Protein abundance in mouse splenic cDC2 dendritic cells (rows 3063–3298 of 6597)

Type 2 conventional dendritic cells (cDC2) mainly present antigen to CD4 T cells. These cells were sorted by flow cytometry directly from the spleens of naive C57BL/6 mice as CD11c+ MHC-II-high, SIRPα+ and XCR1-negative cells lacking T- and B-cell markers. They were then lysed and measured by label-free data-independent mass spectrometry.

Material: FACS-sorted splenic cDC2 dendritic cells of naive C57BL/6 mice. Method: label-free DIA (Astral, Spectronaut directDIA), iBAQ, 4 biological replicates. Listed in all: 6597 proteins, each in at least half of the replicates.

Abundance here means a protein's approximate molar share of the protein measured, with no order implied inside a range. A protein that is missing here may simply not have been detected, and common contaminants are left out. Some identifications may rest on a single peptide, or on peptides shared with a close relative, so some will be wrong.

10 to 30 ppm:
Acetoacetyl-CoA synthetase (Aacs)
ATP-binding cassette sub-family F member 3 (Abcf3)
Short/branched chain specific acyl-CoA dehydrogenase, mitochondrial (Acadsb)
Aminoacylase-1 (Acy1)
Arf-GAP with dual PH domain-containing protein 2 (Adap2)
Adipose-secreted signaling protein (Adissp)
Protein ELYS (Ahctf1)
A-kinase anchor protein 13 (Akap13)
A-kinase anchor protein 8-like (Akap8l)
RAC-beta serine/threonine-protein kinase (Akt2)
Fructose-bisphosphate aldolase C (Aldoc)
Ankyrin repeat and LEM domain-containing protein 2 (Ankle2)
Cotranscriptional regulator ARB2A (Arb2a)
Brefeldin A-inhibited guanine nucleotide-exchange protein 1 (Arfgef1)
Rho GTPase-activating protein 18 (Arhgap18)
AT-rich interactive domain-containing protein 4A (Arid4a)
ARL14 effector protein (Arl14ep)
Asparagine synthetase [glutamine-hydrolyzing] (Asns)
Sodium/potassium-transporting ATPase subunit beta-1 (Atp1b1)
ATP synthase F(0) complex subunit k, mitochondrial (Atp5mk)
ATP synthase peripheral stalk subunit F6, mitochondrial (Atp5pf)
Phospholipid-transporting ATPase IA (Atp8a1)
2-oxoisovalerate dehydrogenase subunit beta, mitochondrial (Bckdhb)
BH3-interacting domain death agonist (Bid)
B-cell linker protein (Blnk)
Biogenesis of lysosome-related organelles complex 1 subunit 3 (Bloc1s3)
BLOC-1-related complex subunit 6 (Borcs6)
Bromodomain-containing protein 3 (Brd3)
E9B-TFIID TATA-box binding protein associated factor 1 (Btaf1)
Carnosine N-methyltransferase (Carnmt1)
Coiled-coil domain-containing protein 90B, mitochondrial (Ccdc90b)
Cerebral cavernous malformations protein 2 homolog (Ccm2)
Cyclin-T1 (Ccnt1)
Leukocyte antigen CD37 (Cd37)
T-cell surface glycoprotein CD3 gamma chain (Cd3g)
T-cell surface glycoprotein CD4 (Cd4)
T-cell surface glycoprotein CD5 (Cd5)
Cell division cycle protein 23 homolog (Cdc23)
Cyclin-dependent kinase 7 (Cdk7)
Centrosomal protein of 55 kDa (Cep55)
Centrin-3 (Cetn3)
Chromosome alignment-maintaining phosphoprotein 1 (Champ1)
Charged multivesicular body protein 6 (Chmp6)
CAP-Gly domain-containing linker protein 1 (Clip1)
Polyribonucleotide 5'-hydroxyl-kinase Clp1 (Clp1)
Putative lipid scramblase CLPTM1 (Clptm1)
ATP-dependent clpX-like chaperone, mitochondrial (Clpx)
Conserved oligomeric Golgi complex subunit 5 (Cog5)
Conserved oligomeric Golgi complex subunit 7 (Cog7)
Conserved oligomeric Golgi complex subunit 8 (Cog8)
Cystatin-C (Cst3)
Catenin alpha-1 (Ctnna1)
Pre-mRNA-splicing factor CWC25 homolog (Cwc25)
CXXC-type zinc finger protein 1 (Cxxc1)
NADH-cytochrome b5 reductase 1 (Cyb5r1)
Cytochrome P450 20A1 (Cyp20a1)
Small ribosomal subunit protein mS29 (Dap3)
Dephospho-CoA kinase domain-containing protein (Dcakd)
ATP-dependent DNA helicase DDX31 (Ddx31)
Dihydroorotate dehydrogenase (quinone), mitochondrial (Dhodh)
ATP-dependent RNA helicase DHX29 (Dhx29)
Protein diaphanous homolog 2 (Diaph2)
Dipeptidyl peptidase 9 (Dpp9)
Dysbindin (Dtnbp1)
Enhancer of mRNA-decapping protein 3 (Edc3)
Eukaryotic translation elongation factor 1 epsilon-1 (Eef1e1)
Translation initiation factor eIF2B subunit epsilon (Eif2b5)
ER membrane protein complex subunit 6 (Emc6)
Endonuclease G, mitochondrial (Endog)
DNA excision repair protein ERCC-1 (Ercc1)
Protein EVI2B (Evi2b)
Nuclease EXOG, mitochondrial (Exog)
Oxaloacetate tautomerase Fahd2a, mitochondrial (Fahd2a)
E9Family with sequence similarity 98, member C (Fam98c)
Acidic fibroblast growth factor intracellular-binding protein (Fibp)
Flavin-containing monooxygenase 5 (Fmo5)
Tissue alpha-L-fucosidase (Fuca1)
Golgi-specific brefeldin A-resistance guanine nucleotide exchange factor 1 (Gbf1)
Geranylgeranyl pyrophosphate synthase (Ggps1)
Golgi SNAP receptor complex member 1 (Gosr1)
GDH/6PGL endoplasmic bifunctional protein (H6pd)
Polyamine deacetylase HDAC10 (Hdac10)
Histone deacetylase 3 (Hdac3)
G3X9HEAT repeat-containing protein 1 (Heatr1)
Hematopoietic prostaglandin D synthase (Hpgds)
11-beta-hydroxysteroid dehydrogenase 1 (Hsd11b1)
Heat shock 70 kDa protein 4L (Hspa4l)
17S U2 SnRNP complex component HTATSF1 (Htatsf1)
Serine protease HTRA2, mitochondrial (Htra2)
Iron-sulfur cluster assembly factor IBA57, mitochondrial (Iba57)
Inosine-5'-monophosphate dehydrogenase 1 (Impdh1)
Integrator complex subunit 1 (Ints1)
Integrator complex subunit 10 (Ints10)
Integrator complex subunit 11 (Ints11)
Importin-4 (Ipo4)
Influenza virus NS1A-binding protein homolog (Ivns1abp)
EKC/KEOPS complex subunit Lage3 (Lage3)
LEM domain-containing protein 2 (Lemd2)
LETM1 domain-containing protein 1 (Letmd1)
DNA ligase 3 (Lig3)
Transcription factor MafG (Mafg)
E3 ubiquitin-protein ligase MARCHF5 (Marchf5)
MARCKS-related protein (Marcksl1)
Serine/threonine-protein kinase MARK2 (Mark2)
Myc-associated zinc finger protein (Maz)
tRNA (guanine-N(7)-)-methyltransferase (Mettl1)
MIF4G domain-containing protein (Mif4gd)
MMS19 nucleotide excision repair protein homolog (Mms19)
CDK-activating kinase assembly factor MAT1 (Mnat1)
Adenylyltransferase and sulfurtransferase MOCS3 (Mocs3)
Large ribosomal subunit protein uL22m (Mrpl22)
Large ribosomal subunit protein mL44 (Mrpl44)
Small ribosomal subunit protein uS10m (Mrps10)
Small ribosomal subunit protein uS15m (Mrps15)
Small ribosomal subunit protein mS40 (Mrps18b)
Small ribosomal subunit protein mS31 (Mrps31)
Small ribosomal subunit protein uS5m (Mrps5)
Metastasis-associated protein MTA1 (Mta1)
Multivesicular body subunit 12A (Mvb12a)
SOSS complex subunit B1 (Nabp2)
Nuclear receptor corepressor 1 (Ncor1)
Nipped-B-like protein (Nipbl)
Neurolysin, mitochondrial (Nln)
Ribosyldihydronicotinamide dehydrogenase [quinone] (Nqo2)
Glucocorticoid receptor (Nr3c1)
Protein FAN (Nsmaf)
Cytosolic Fe-S cluster assembly factor NUBP1 (Nubp1)
Nucleoporin NUP35 (Nup35)
Oxysterol-binding protein-related protein 9 (Osbpl9)
3-oxoacyl-[acyl-carrier-protein] synthase, mitochondrial (Oxsm)
Ig heavy chain V region MOPC 47A (P01786)
Phosphatidylcholine transfer protein (Pctp)
Prenylcysteine oxidase 1-like (Pcyox1l)
3-phosphoinositide-dependent protein kinase 1 (Pdpk1)
Prefoldin subunit 1 (Pfdn1)
GPI inositol-deacylase (Pgap1)
Glucose 1,6-bisphosphate synthase (Pgm2l1)
Phosphorylated adapter RNA export protein (Phax)
Lysine-specific demethylase PHF2 (Phf2)
PH-interacting protein (Phip)
Phosphatidylinositol 4-kinase alpha (Pi4ka)
E3 SUMO-protein ligase PIAS4 (Pias4)
Pleckstrin homology domain-containing family F member 1 (Plekhf1)
Plexin-B2 (Plxnb2)
GDP-fucose protein O-fucosyltransferase 1 (Pofut1)
Protein phosphatase 1F (Ppm1f)
Protein phosphatase 1H (Ppm1h)
PML-RARA-regulated adapter molecule 1 (Pram1)
cAMP-dependent protein kinase type II-beta regulatory subunit (Prkar2b)
Protein kinase C alpha type (Prkca)
Proteasome assembly chaperone 3 (Psmg3)
Phosphatidylinositol 3,4,5-trisphosphate 3-phosphatase and dual-specificity protein phosphatase PTEN (Pten)
Prostacyclin synthase (Ptgis)
Tyrosine-protein phosphatase non-receptor type 7 (Ptpn7)
Ester hydrolase C11orf54 homolog (Q91V76)
Ras-related protein Rab-30 (Rab30)
Ran-binding protein 9 (Ranbp9)
E3 ubiquitin-protein ligase RBBP6 (Rbbp6)
RanBP-type and C3HC4-type zinc finger-containing protein 1 (Rbck1)
Retinol dehydrogenase 14 (Rdh14)
Regulator of G-protein signaling 19 (Rgs19)
Mitochondrial Rho GTPase 2 (Rhot2)
Ras and Rab interactor 3 (Rin3)
RING-box protein 2 (Rnf7)
Replication protein A 14 kDa subunit (Rpa3)
Regulation of nuclear pre-mRNA domain-containing protein 1A (Rprd1a)
Ras-related GTP-binding protein A (Rraga)
RRP15-like protein (Rrp15)
Serine/Arginine-related protein 53 (Rsrc1)
Arginine/serine-rich coiled-coil protein 2 (Rsrc2)
Protein S100-A14 (S100a14)
Histone deacetylase complex subunit SAP30L (Sap30l)
Thioredoxin reductase-like selenoprotein T (Selenot)
Glia-derived nexin (Serpine2)
Splicing factor, suppressor of white-apricot homolog (Sfswap)
Serine/threonine-protein kinase Sgk3 (Sgk3)
Superkiller complex protein 2 (Skic2)
Structural maintenance of chromosomes protein 5 (Smc5)
Sphingomyelin phosphodiesterase 4 (Smpd4)
Sorting nexin-4 (Snx4)
Spectrin alpha chain, erythrocytic 1 (Spta1)
Serine palmitoyltransferase 2 (Sptlc2)
SRSF protein kinase 2 (Srpk2)
STAM-binding protein (Stambp)
Syntaxin-11 (Stx11)
Sulfite oxidase, mitochondrial (Suox)
Surfeit locus protein 1 (Surf1)
Translational activator of cytochrome c oxidase 1 (Taco1)
Transcription initiation factor TFIID subunit 5 (Taf5)
Transcription initiation factor TFIID subunit 6 (Taf6)
Transcription initiation factor TFIID subunit 7 (Taf7)
TBC1 domain family member 10B (Tbc1d10b)
TBC1 domain family member 4 (Tbc1d4)
Tubulin-specific chaperone E (Tbce)
Serine/threonine-protein kinase TBK1 (Tbk1)
Transducin beta-like protein 3 (Tbl3)
Testis-expressed protein 10 (Tex10)
Thymidine kinase 2, mitochondrial (Tk2)
Transmembrane 9 superfamily member 1 (Tm9sf1)
Thioredoxin-related transmembrane protein 2 (Tmx2)
Troponin C, skeletal muscle (Tnnc2)
Torsin-1B (Tor1b)
TNF receptor-associated factor 1 (Traf1)
Trafficking protein particle complex subunit 11 (Trappc11)
A0A286Trafficking protein particle complex 8 (Trappc8)
tRNA methyltransferase 10 homolog C (Trmt10c)
Transformation/transcription domain-associated protein (Trrap)
tRNA-splicing endonuclease subunit Sen34 (Tsen34)
Gamma-tubulin complex component 2 (Tubgcp2)
Thioredoxin domain-containing protein 12 (Txndc12)
Ubiquitin-conjugating enzyme E2 R2 (Ube2r2)
Ubiquitin-like protein 5 (Ubl5)
UBX domain-containing protein 4 (Ubxn4)
UDP-glucose 6-dehydrogenase (Ugdh)
E3 ubiquitin-protein ligase UHRF1 (Uhrf1)
BRCA1-A complex subunit RAP80 (Uimc1)
Q3UPF3 regulator of nonsense transcripts homolog B (yeast) (Upf3b)
Upstream stimulatory factor 2 (Usf2)
Ubiquitin carboxyl-terminal hydrolase 25 (Usp25)
Ubiquitin carboxyl-terminal hydrolase 3 (Usp3)
Guanine nucleotide exchange factor VAV2 (Vav2)
VPS35 endosomal protein-sorting factor-like (Vps35l)
Vacuolar protein sorting-associated protein 51 homolog (Vps51)
WASH complex subunit 4 (Washc4)
WD repeat-containing protein 3 (Wdr3)
pre-mRNA 3' end processing protein WDR33 (Wdr33)
WD repeat-containing protein 44 (Wdr44)
WD repeat-containing protein 55 (Wdr55)
WD repeat-containing protein 70 (Wdr70)
Exportin-5 (Xpo5)
Exportin-T (Xpot)
YLP motif-containing protein 1 (Ylpm1)
ATP-dependent zinc metalloprotease YME1L1 (Yme1l1)
Protein yippee-like 5 (Ypel5)
YTH domain-containing family protein 2 (Ythdf2)
Zinc finger protein 800 (Znf800)